Enoyl reductase (ER) domain-containing protein (VIT_19s0014g01890) in Vitis vinifera

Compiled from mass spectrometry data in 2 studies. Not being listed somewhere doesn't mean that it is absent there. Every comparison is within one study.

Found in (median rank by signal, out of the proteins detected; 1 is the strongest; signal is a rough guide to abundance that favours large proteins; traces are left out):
  leaf  rank 700 of 2900 (1 study)
  leaf (Vitis vinifera with Grapevine red blotch virus)  rank 720 of 3000 (1 study)
  leaf petiole (Vitis vinifera with Grapevine red blotch virus)  rank 1700 of 4000 (1 study)
  leaf petiole  rank 1800 of 3900 (1 study)

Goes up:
  veraison vs pre-veraison [berry mesocarp of Niagara Rosada grapevine]: 4.5-fold (n=3)
  post-veraison vs pre-veraison [berry mesocarp of Niagara Rosada grapevine]: 3.9-fold (n=3)